WDR37 (WD repeat domain 37), Chlorocebus sabaeus

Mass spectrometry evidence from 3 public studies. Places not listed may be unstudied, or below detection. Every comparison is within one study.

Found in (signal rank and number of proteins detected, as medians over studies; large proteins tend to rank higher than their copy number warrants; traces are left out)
  COS-7 cells  no. 3900 of 7900 (1 study)
  Vero E6 cells (Chlorocebus sabaeus with Severe acute respiratory syndrome coronavirus 2)  no. 3300 of 5300 (2 studies, 2700 to 4000)
  Vero E6 cells  no. 4200 of 6100 (1 study)